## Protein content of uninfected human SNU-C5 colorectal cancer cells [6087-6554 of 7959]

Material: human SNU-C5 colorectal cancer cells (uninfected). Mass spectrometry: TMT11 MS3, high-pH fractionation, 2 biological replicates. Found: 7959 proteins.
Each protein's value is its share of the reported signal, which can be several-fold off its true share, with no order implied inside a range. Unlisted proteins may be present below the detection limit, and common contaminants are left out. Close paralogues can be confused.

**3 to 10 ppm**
- ABCC3 – ATP-binding cassette sub-family C member 3
- ACAD11 – Acyl-CoA dehydrogenase family member 11
- ACTN2 – Alpha-actinin-2
- ACTN3 – Alpha-actinin-3
- ACTR6 – Actin-related protein 6
- ACVR1 – Activin receptor type-1
- ADARB1 – Double-stranded RNA-specific editase 1
- ADGRF1 – Adhesion G-protein coupled receptor F1
- ADGRG1 – Adhesion G-protein coupled receptor G1
- AHCYL2 – Adenosylhomocysteinase 3
- ALDH6A1 – Methylmalonate-semialdehyde/malonate-semialdehyde dehydrogenase [acylating], mitochondrial
- ALG12 – Dol-P-Man:Man(7)GlcNAc(2)-PP-Dol alpha-1,6-mannosyltransferase
- ALG3 – Dol-P-Man:Man(5)GlcNAc(2)-PP-Dol alpha-1,3-mannosyltransferase
- ALKBH1 – Nucleic acid dioxygenase ALKBH1
- ALKBH4 – Alpha-ketoglutarate-dependent dioxygenase alkB homolog 4
- AMZ2 – Archaemetzincin-2
- ANGEL1 – Protein angel homolog 1
- ANKH – Mineralization regulator ANKH
- ANKRD10 – Ankyrin repeat domain-containing protein 10
- ANKRD50 – Ankyrin repeat domain-containing protein 50
- ANXA9 – Annexin A9
- AP4M1 – AP-4 complex subunit mu-1
- AP5M1 – AP-5 complex subunit mu-1
- APAF1 – Apoptotic protease-activating factor 1
- ARHGAP19 – Rho GTPase-activating protein 19
- ARHGAP8 – Rho GTPase-activating protein 8
- ARHGEF17 – Rho guanine nucleotide exchange factor 17
- ARHGEF3 – Rho guanine nucleotide exchange factor 3
- ARL5B – ADP-ribosylation factor-like protein 5B
- ARNT – Aryl hydrocarbon receptor nuclear translocator
- ARRB1 – Beta-arrestin-1
- ASB1 – Ankyrin repeat and SOCS box protein 1
- ASB6 – Ankyrin repeat and SOCS box protein 6
- ATF6 – Cyclic AMP-dependent transcription factor ATF-6 alpha
- ATM – Serine-protein kinase ATM
- ATP5MK – ATP synthase F(0) complex subunit k, mitochondrial
- ATP7A – Copper-transporting ATPase 1
- ATP9B – Probable phospholipid-transporting ATPase IIB
- ATRN – Attractin
- ATXN7 – Ataxin-7
- B4GALT3 – Beta-1,4-galactosyltransferase 3
- B4GALT4 – Beta-1,4-galactosyltransferase 4
- B4GAT1 – Beta-1,4-glucuronyltransferase 1
- BANP – Protein BANP
- BARD1 – BRCA1-associated RING domain protein 1
- BDH1 – D-beta-hydroxybutyrate dehydrogenase, mitochondrial
- BET1L – BET1-like protein
- BICRA – BRD4-interacting chromatin-remodeling complex-associated protein
- BOLA1 – BolA-like protein 1
- BRCA2 – Breast cancer type 2 susceptibility protein
- BRD9 – Bromodomain-containing protein 9
- BRIP1 – Fanconi anemia group J protein
- C1orf122 – Uncharacterized protein C1orf122
- C2orf76 – UPF0538 protein C2orf76
- C4BPB – C4b-binding protein beta chain
- C4orf33 – UPF0462 protein C4orf33
- CAB39L – Calcium-binding protein 39-like
- CAMK1D – Calcium/calmodulin-dependent protein kinase type 1D
- CASP9 – Caspase-9
- CCDC117 – Coiled-coil domain-containing protein 117
- CCDC174 – Coiled-coil domain-containing protein 174
- CCDC18 – Coiled-coil domain-containing protein 18
- CCN1 – CCN family member 1
- CCND1 – G1/S-specific cyclin-D1
- CD70 – CD70 antigen
- CD82 – CD82 antigen
- CDK17 – Cyclin-dependent kinase 17
- CDK19 – Cyclin-dependent kinase 19
- CDK8 – Cyclin-dependent kinase 8
- CDKN3 – Cyclin-dependent kinase inhibitor 3
- CENPI – Centromere protein I
- CENPS – Centromere protein S
- CEP76 – Centrosomal protein of 76 kDa
- CERS5 – Ceramide synthase 5
- CES3 – Carboxylesterase 3
- CIAO3 – Cytosolic iron-sulfur assembly component 3
- CLN8 – Protein CLN8
- CNKSR1 – Connector enhancer of kinase suppressor of ras 1
- COMMD7 – COMM domain-containing protein 7
- CPNE2 – Copine-2
- CPVL – Probable serine carboxypeptidase CPVL
- CRBN – Protein cereblon
- CTNNA2 – Catenin alpha-2
- CTU1 – Cytoplasmic tRNA 2-thiolation protein 1
- CUEDC1 – CUE domain-containing protein 1
- CUEDC2 – CUE domain-containing protein 2
- CUL7 – Cullin-7
- CYBC1 – Cytochrome b-245 chaperone 1
- CYP2S1 – Cytochrome P450 2S1
- CYP4V2 – Cytochrome P450 4V2
- DCAF10 – DDB1- and CUL4-associated factor 10
- DCAF4 – DDB1- and CUL4-associated factor 4
- DCAF6 – DDB1- and CUL4-associated factor 6
- DCAKD – Dephospho-CoA kinase domain-containing protein
- DEF6 – Differentially expressed in FDCP 6 homolog
- DENND11 – DENN domain-containing protein 11
- DERL1 – Derlin-1
- DGKZ – Diacylglycerol kinase zeta
- DGUOK – Deoxyguanosine kinase, mitochondrial
- DMXL1 – DmX-like protein 1
- DNAH5 – Dynein axonemal heavy chain 5
- DNAH8 – Dynein axonemal heavy chain 8
- DOT1L – Histone-lysine N-methyltransferase, H3 lysine-79 specific
- DPH7 – Diphthine methyltransferase
- DTWD1 – tRNA-uridine aminocarboxypropyltransferase 1
- DTWD2 – tRNA-uridine aminocarboxypropyltransferase 2
- EBAG9 – Receptor-binding cancer antigen expressed on SiSo cells
- EDRF1 – Erythroid differentiation-related factor 1
- EEF1A2 – Elongation factor 1-alpha 2
- EEF1AKMT1 – EEF1A lysine methyltransferase 1
- EFNB1 – Ephrin-B1
- EIF2AK3 – Eukaryotic translation initiation factor 2-alpha kinase 3
- EIF5A2 – Eukaryotic translation initiation factor 5A-2
- ENTR1 – Endosome-associated-trafficking regulator 1
- EPC2 – Enhancer of polycomb homolog 2
- ERICH1 – Glutamate-rich protein 1
- ESRRA – Steroid hormone receptor ERR1
- EXO1 – Exonuclease 1
- F2RL1 – Proteinase-activated receptor 2
- FA2H – Fatty acid 2-hydroxylase
- FAM118A – Protein FAM118A
- FAM168A – Protein FAM168A
- FAM174A – Membrane protein FAM174A
- FAM234B – Protein FAM234B
- FAM89A – Protein FAM89A
- FANCG – Fanconi anemia group G protein
- FARP1 – FERM, ARHGEF and pleckstrin domain-containing protein 1
- FBXO42 – F-box only protein 42
- FBXO45 – F-box/SPRY domain-containing protein 1
- FBXO9 – F-box only protein 9
- FEZ2 – Fasciculation and elongation protein zeta-2
- FHIP1A – FHF complex subunit HOOK-interacting protein 1A
- FHIP1B – FHF complex subunit HOOK-interacting protein 1B
- FLNC – Filamin-C
- FOS – Protein c-Fos
- FOXC1 – Forkhead box protein C1
- FRMD5 – FERM domain-containing protein 5
- FRRS1 – Ferric-chelate reductase 1
- GDE1 – Glycerophosphodiester phosphodiesterase 1
- GDPGP1 – GDP-D-glucose phosphorylase 1
- GK5 – Glycerol kinase 5
- GLS2 – Glutaminase liver isoform, mitochondrial
- GLT8D1 – Glycosyltransferase 8 domain-containing protein 1
- GNAI1 – Guanine nucleotide-binding protein G(i) subunit alpha-1
- GNAT3 – Guanine nucleotide-binding protein G(t) subunit alpha-3
- GON4L – GON-4-like protein
- GON7 – EKC/KEOPS complex subunit GON7
- GPBP1 – Vasculin
- GPSM2 – G-protein-signaling modulator 2
- GRB7 – Growth factor receptor-bound protein 7
- GTF3C6 – General transcription factor 3C polypeptide 6
- GUK1 – Guanylate kinase
- H2AC20 – Histone H2A type 2-C
- HASPIN – Serine/threonine-protein kinase haspin
- HEATR6 – HEAT repeat-containing protein 6
- HLA-H – Putative HLA class I histocompatibility antigen, alpha chain H
- HOXA10 – Homeobox protein Hox-A10
- HOXB9 – Homeobox protein Hox-B9
- HPS5 – BLOC-2 complex member HPS5
- HSPA12A – Heat shock 70 kDa protein 12A
- HSPA2 – Heat shock-related 70 kDa protein 2
- IDS – Iduronate 2-sulfatase
- IFT22 – Intraflagellar transport protein 22 homolog
- IFT52 – Intraflagellar transport protein 52 homolog
- IFT56 – Intraflagellar transport protein 56
- IKZF5 – Zinc finger protein Pegasus
- INPP4A – Inositol polyphosphate-4-phosphatase type I A
- INSR – Insulin receptor
- INTS15 – Integrator complex subunit 15
- JADE3 – Protein Jade-3
- JMJD1C – Probable JmjC domain-containing histone demethylation protein 2C
- JMY – Junction-mediating and -regulatory protein
- JTB – Protein JTB
- JUND – Transcription factor JunD
- KANSL3 – KAT8 regulatory NSL complex subunit 3
- KAT14 – Cysteine-rich protein 2-binding protein
- KAT6A – Histone acetyltransferase KAT6A
- KBTBD4 – Kelch repeat and BTB domain-containing protein 4
- KCMF1 – E3 ubiquitin-protein ligase KCMF1
- KCTD10 – BTB/POZ domain-containing adapter for CUL3-mediated RhoA degradation protein 3
- KCTD5 – BTB/POZ domain-containing protein KCTD5
- KCTD9 – BTB/POZ domain-containing protein KCTD9
- KDF1 – Keratinocyte differentiation factor 1
- KDM1B – Lysine-specific histone demethylase 2
- KDM2B – Lysine-specific demethylase 2B
- KDM4B – Lysine-specific demethylase 4B
- KIAA0040 – Uncharacterized protein KIAA0040
- KIF16B – Kinesin-like protein KIF16B
- KIF7 – Kinesin-like protein KIF7
- KLF3 – Krueppel-like factor 3
- LCMT2 – tRNA wybutosine-synthesizing protein 4
- LMBR1 – Limb region 1 protein homolog
- LPCAT4 – Lysophospholipid acyltransferase LPCAT4
- LRIF1 – Ligand-dependent nuclear receptor-interacting factor 1
- LRR1 – Leucine-rich repeat protein 1
- LTO1 – Protein LTO1 homolog
- LYRM2 – LYR motif-containing protein 2
- MACIR – Macrophage immunometabolism regulator
- MAGI3 – Membrane-associated guanylate kinase, WW and PDZ domain-containing protein 3
- MAML1 – Mastermind-like protein 1
- MAN2B2 – Epididymis-specific alpha-mannosidase
- MANEA – Glycoprotein endo-alpha-1,2-mannosidase
- MAP1LC3B – Microtubule-associated protein 1 light chain 3 beta
- MAP3K6 – Mitogen-activated protein kinase kinase kinase 6
- MAPK11 – Mitogen-activated protein kinase 11
- MAPKAPK5 – MAP kinase-activated protein kinase 5
- MARF1 – Meiosis regulator and mRNA stability factor 1
- MB21D2 – Nucleotidyltransferase MB21D2
- MBNL3 – Muscleblind-like protein 3
- MBOAT2 – Membrane-bound glycerophospholipid O-acyltransferase 2
- MCEE – Methylmalonyl-CoA epimerase, mitochondrial
- MCM8 – DNA helicase MCM8
- METAP1D – Methionine aminopeptidase 1D, mitochondrial
- MGAT4B – Alpha-1,3-mannosyl-glycoprotein 4-beta-N-acetylglucosaminyltransferase B
- MGRN1 – E3 ubiquitin-protein ligase MGRN1
- Mgu – Uroporphyrinogen-III synthase
- MIER2 – Mesoderm induction early response protein 2
- MIGA1 – Mitoguardin 1
- MLPH – Melanophilin
- MLXIP – MLX-interacting protein
- MMADHC – Cobalamin trafficking protein CblD
- MNX1 – Motor neuron and pancreas homeobox protein 1
- MRPL36 – Large ribosomal subunit protein bL36m
- MRPS14 – Small ribosomal subunit protein uS14m
- MRPS18C – Small ribosomal subunit protein bS18m
- MSI1 – RNA-binding protein Musashi homolog 1
- MSL1 – Male-specific lethal 1 homolog
- MSL3 – MSL complex subunit 3
- MSRB2 – Methionine-R-sulfoxide reductase B2, mitochondrial
- MT-ND4 – NADH-ubiquinone oxidoreductase chain 4
- MTF2 – Metal-response element-binding transcription factor 2
- MTFMT – Methionyl-tRNA formyltransferase, mitochondrial
- MTFR1 – Mitochondrial fission regulator 1
- MTRF1L – Peptide chain release factor 1-like, mitochondrial
- MYL9 – Myosin regulatory light polypeptide 9
- MYO10 – Unconventional myosin-X
- NAGPA – N-acetylglucosamine-1-phosphodiester alpha-N-acetylglucosaminidase
- NCOA6 – Nuclear receptor coactivator 6
- NDEL1 – Nuclear distribution protein nudE-like 1
- NDFIP1 – NEDD4 family-interacting protein 1
- NECTIN3 – Nectin-3
- NFIA – Nuclear factor 1 A-type
- NFKBIB – NF-kappa-B inhibitor beta
- NGLY1 – Peptide-N(4)-(N-acetyl-beta-glucosaminyl)asparagine amidase
- NGRN – Neugrin
- NHEJ1 – Non-homologous end-joining factor 1
- NIN – Ninein
- NLRX1 – NLR family member X1
- NOCT – Nocturnin
- NPRL3 – GATOR1 complex protein NPRL3
- NR2C1 – Nuclear receptor subfamily 2 group C member 1
- NR2F2 – COUP transcription factor 2
- NRIP1 – Nuclear receptor-interacting protein 1
- NRP2 – Neuropilin-2
- OFD1 – Centriole and centriolar satellite protein OFD1
- OPA3 – Optic atrophy 3 protein
- ORMDL1 – ORM1-like protein 1
- ORMDL2 – ORM1-like protein 2
- OTUB2 – Ubiquitin thioesterase OTUB2
- OTUD7B – OTU domain-containing protein 7B
- OXNAD1 – Oxidoreductase NAD-binding domain-containing protein 1
- P4HTM – Transmembrane prolyl 4-hydroxylase
- PACC1 – Proton-activated chloride channel
- PAFAH2 – Platelet-activating factor acetylhydrolase 2, cytoplasmic
- PAK6 – Serine/threonine-protein kinase PAK 6
- PARP10 – Protein mono-ADP-ribosyltransferase PARP10
- PBX2 – Pre-B-cell leukemia transcription factor 2
- PCBD2 – Pterin-4-alpha-carbinolamine dehydratase 2
- PCCB – Propionyl-CoA carboxylase beta chain, mitochondrial
- PCYOX1L – Prenylcysteine oxidase 1-like
- PDSS2 – All trans-polyprenyl-diphosphate synthase PDSS2
- PEX13 – Peroxisomal membrane protein PEX13
- PFKFB4 – 6-phosphofructo-2-kinase/fructose-2,6-bisphosphatase 4
- PGAP4 – GPI-N-acetylgalactosamine transferase PGAP4
- PHACTR2 – Phosphatase and actin regulator 2
- PHAF1 – Phagosome assembly factor 1
- PHF20L1 – PHD finger protein 20-like protein 1
- PHLDA3 – Pleckstrin homology-like domain family A member 3
- PHLPP1 – PH domain leucine-rich repeat-containing protein phosphatase 1
- PIAS1 – E3 SUMO-protein ligase PIAS1
- PIAS4 – E3 SUMO-protein ligase PIAS4
- PIMREG – Protein PIMREG
- PLA2G15 – Lysosomal phospholipase A and acyltransferase
- PLAAT3 – Phospholipase A and acyltransferase 3
- PLEKHB2 – Pleckstrin homology domain-containing family B member 2
- PLK2 – Serine/threonine-protein kinase PLK2
- PLXNA2 – Plexin-A2
- PMEPA1 – Protein TMEPAI
- PMM1 – Phosphomannomutase 1
- PNPLA2 – Patatin-like phospholipase domain-containing protein 2
- POGLUT3 – Protein O-glucosyltransferase 3
- POLG2 – DNA polymerase subunit gamma-2
- POLR3K – DNA-directed RNA polymerase III subunit RPC10
- PORCN – Protein-serine O-palmitoleoyltransferase porcupine
- POT1 – Protection of telomeres protein 1
- POTEF – POTE ankyrin domain family member F
- PPM1D – Protein phosphatase 1D
- PPP1R37 – Protein phosphatase 1 regulatory subunit 37
- PPP2R5B – Serine/threonine-protein phosphatase 2A 56 kDa regulatory subunit beta isoform
- PRKCQ – Protein kinase C theta type
- PROSER1 – Proline and serine-rich protein 1
- PSMC3IP – Homologous-pairing protein 2 homolog
- PTEN – Phosphatidylinositol 3,4,5-trisphosphate 3-phosphatase and dual-specificity protein phosphatase PTEN
- PTP4A2 – Protein tyrosine phosphatase type IVA 2
- PTPRJ – Receptor-type tyrosine-protein phosphatase eta
- PUS3 – tRNA pseudouridine(38/39) synthase
- PWWP3A – PWWP domain-containing DNA repair factor 3A
- RAB11FIP2 – Rab11 family-interacting protein 2
- RAB24 – Ras-related protein Rab-24
- RAB43 – Ras-related protein Rab-43
- RAC3 – Ras-related C3 botulinum toxin substrate 3
- RBCK1 – RanBP-type and C3HC4-type zinc finger-containing protein 1
- RBFA – Putative ribosome-binding factor A, mitochondrial
- RBSN – Rabenosyn-5
- RC3H2 – Roquin-2
- RCHY1 – RING finger and CHY zinc finger domain-containing protein 1
- RERE – Arginine-glutamic acid dipeptide repeats protein
- RETREG2 – Reticulophagy regulator 2
- REXO1 – RNA exonuclease 1 homolog
- RFFL – E3 ubiquitin-protein ligase rififylin
- RGS19 – Regulator of G-protein signaling 19
- RHOB – Rho-related GTP-binding protein RhoB
- RIMBP3 – RIMS-binding protein 3A
- RLF – Zinc finger protein Rlf
- RND3 – Rho-related GTP-binding protein RhoE
- RNF121 – E3 ubiquitin ligase RNF121
- RPP14 – Ribonuclease P protein subunit p14
- RPS27L – Ribosomal protein eS27-like
- RPS6KC1 – Ribosomal protein S6 kinase delta-1
- RSAD1 – Radical S-adenosyl methionine domain-containing protein 1, mitochondrial
- RTEL1 – Regulator of telomere elongation helicase 1
- RUFY3 – Protein RUFY3
- SAMD12 – Sterile alpha motif domain-containing protein 12
- SAP30L – Histone deacetylase complex subunit SAP30L
- SCAPER – S phase cyclin A-associated protein in the endoplasmic reticulum
- SCFD2 – Sec1 family domain-containing protein 2
- SDCCAG8 – Serologically defined colon cancer antigen 8
- SDF2 – Stromal cell-derived factor 2
- SEC14L1 – SEC14-like protein 1
- SECISBP2L – Selenocysteine insertion sequence-binding protein 2-like
- SEL1L3 – Protein sel-1 homolog 3
- SEMA7A – Semaphorin-7A
- SENP2 – Sentrin-specific protease 2
- SERGEF – Secretion-regulating guanine nucleotide exchange factor
- SETMAR – Histone-lysine N-methyltransferase SETMAR
- SFXN4 – Sideroflexin-4
- SGF29 – SAGA-associated factor 29
- SGK3 – Serine/threonine-protein kinase Sgk3
- SGMS2 – Phosphatidylcholine:ceramide cholinephosphotransferase 2
- SH3BP2 – SH3 domain-binding protein 2
- SHANK2 – SH3 and multiple ankyrin repeat domains protein 2
- SHB – SH2 domain-containing adapter protein B
- SHKBP1 – SH3KBP1-binding protein 1
- SIK2 – Serine/threonine-protein kinase SIK2
- SIKE1 – Suppressor of IKBKE 1
- SIMC1 – SUMO-interacting motif-containing protein 1
- SIN3B – Paired amphipathic helix protein Sin3b
- SIRT5 – NAD-dependent protein deacylase sirtuin-5, mitochondrial
- SKIC3 – Superkiller complex protein 3
- SLC11A2 – Natural resistance-associated macrophage protein 2
- SLC12A4 – Solute carrier family 12 member 4
- SLC26A6 – Solute carrier family 26 member 6
- SLC35A3 – UDP-N-acetylglucosamine transporter
- SLC39A6 – Zinc transporter ZIP6
- SLC9A2 – Sodium/hydrogen exchanger 2
- SLF2 – SMC5-SMC6 complex localization factor protein 2
- SMPDL3A – Cyclic GMP-AMP phosphodiesterase SMPDL3A
- SMYD4 – Protein-lysine N-methyltransferase SMYD4
- SNRK – SNF-related serine/threonine-protein kinase
- SNX21 – Sorting nexin-21
- SNX29 – Sorting nexin-29
- SNX30 – Sorting nexin-30
- SNX33 – Sorting nexin-33
- SPATA20 – Spermatogenesis-associated protein 20
- SPG11 – Spatacsin
- SPRED1 – Sprouty-related, EVH1 domain-containing protein 1
- SSX2IP – Afadin- and alpha-actinin-binding protein
- STARD3NL – STARD3 N-terminal-like protein
- STARD4 – StAR-related lipid transfer protein 4
- STARD9 – StAR-related lipid transfer protein 9
- STK11 – Serine/threonine-protein kinase STK11
- STK17B – Serine/threonine-protein kinase 17B
- STXBP6 – Syntaxin-binding protein 6
- SUDS3 – Sin3 histone deacetylase corepressor complex component SDS3
- SUV39H1 – Histone-lysine N-methyltransferase SUV39H1
- SUV39H2 – Histone-lysine N-methyltransferase SUV39H2
- TAF11 – Transcription initiation factor TFIID subunit 11
- TAPT1 – Transmembrane anterior posterior transformation protein 1 homolog
- TARBP1 – tRNA (guanosine(18)-2'-O)-methyltransferase TARBP1
- TBC1D14 – TBC1 domain family member 14
- TCEAL1 – Transcription elongation factor A protein-like 1
- TGIF2 – Homeobox protein TGIF2
- THBS1 – Thrombospondin-1
- TIMM10B – Mitochondrial import inner membrane translocase subunit Tim10 B
- TLCD4 – TLC domain-containing protein 4
- TLE5 – TLE family member 5
- TLN2 – Talin-2
- TMC4 – Voltage-gated chloride channel TMC4
- TMEM120A – Transmembrane protein 120A
- TMEM131 – Transmembrane protein 131
- TMEM147 – BOS complex subunit TMEM147
- TMEM160 – Transmembrane protein 160
- TMEM167B – Protein kish-B
- TMEM62 – Transmembrane protein 62
- TMEM9 – Proton-transporting V-type ATPase complex assembly regulator TMEM9
- TMEM9B – Transmembrane protein 9B
- TMUB1 – Transmembrane and ubiquitin-like domain-containing protein 1
- TNFRSF10D – Tumor necrosis factor receptor superfamily member 10D
- TNFRSF12A – Tumor necrosis factor receptor superfamily member 12A
- TPCN1 – Two pore channel protein 1
- TPST2 – Protein-tyrosine sulfotransferase 2
- TRAM2 – Translocating chain-associated membrane protein 2
- TRIM15 – E3 ubiquitin-protein ligase TRIM15
- TRIM38 – E3 ubiquitin-protein ligase TRIM38
- TRIM8 – E3 ubiquitin-protein ligase TRIM8
- TRMT61B – tRNA (adenine(58)-N(1))-methyltransferase, mitochondrial
- TRNAU1AP – tRNA selenocysteine 1-associated protein 1
- TRUB2 – Pseudouridylate synthase TRUB2, mitochondrial
- TSC22D2 – TSC22 domain family protein 2
- TSKU – Tsukushi
- TTC14 – Tetratricopeptide repeat protein 14
- TTC39B – Tetratricopeptide repeat protein 39B
- TUBD1 – Tubulin delta chain
- TUFT1 – Tuftelin
- TUSC2 – Tumor suppressor candidate 2
- TUT1 – Speckle targeted PIP5K1A-regulated poly(A) polymerase
- TXNDC11 – Thioredoxin domain-containing protein 11
- TXNL4B – Thioredoxin-like protein 4B
- TXNRD3 – Thioredoxin reductase 3
- UBB – Polyubiquitin-B
- UCK1 – Uridine-cytidine kinase 1
- UEVLD – Ubiquitin-conjugating enzyme E2 variant 3
- ULBP1 – UL16-binding protein 1
- USF1 – Upstream stimulatory factor 1
- USP36 – Ubiquitin carboxyl-terminal hydrolase 36
- USP38 – Ubiquitin carboxyl-terminal hydrolase 38
- VAMP3 – Vesicle-associated membrane protein 3
- VEZT – Vezatin
- VPS41 – Vacuolar protein sorting-associated protein 41 homolog
- WNK3 – Serine/threonine-protein kinase WNK3
- YIF1A – Protein YIF1A
- YIF1B – Protein YIF1B
- YIPF6 – Protein YIPF6
- YPEL5 – Protein yippee-like 5
- ZBED4 – Zinc finger BED domain-containing protein 4
- ZBTB14 – Zinc finger and BTB domain-containing protein 14
- ZBTB43 – Zinc finger and BTB domain-containing protein 43
- ZC3H8 – Zinc finger CCCH domain-containing protein 8
- ZCCHC10 – Zinc finger CCHC domain-containing protein 10
- ZDHHC6 – Palmitoyltransferase ZDHHC6
- ZFAND1 – AN1-type zinc finger protein 1
- ZFAND5 – AN1-type zinc finger protein 5
- ZFYVE19 – Abscission/NoCut checkpoint regulator
- ZFYVE27 – Protrudin
- ZFYVE9 – Zinc finger FYVE domain-containing protein 9
- ZHX2 – Zinc fingers and homeoboxes protein 2
- ZMYM1 – Zinc finger MYM-type protein 1
- ZNF112 – Zinc finger protein 112
- ZNF141 – Zinc finger protein 141
- ZNF142 – Zinc finger protein 142
- ZNF16 – Zinc finger protein 16
- ZNF22 – Zinc finger protein 22
- ZNF639 – Zinc finger protein 639
- ZNF664 – Zinc finger protein 664
- ZNF687 – Zinc finger protein 687
- ZRSR2 – U2 small nuclear ribonucleoprotein auxiliary factor 35 kDa subunit-related protein 2
- ZSCAN12 – Zinc finger and SCAN domain-containing protein 12
- ZZZ3 – ZZ-type zinc finger-containing protein 3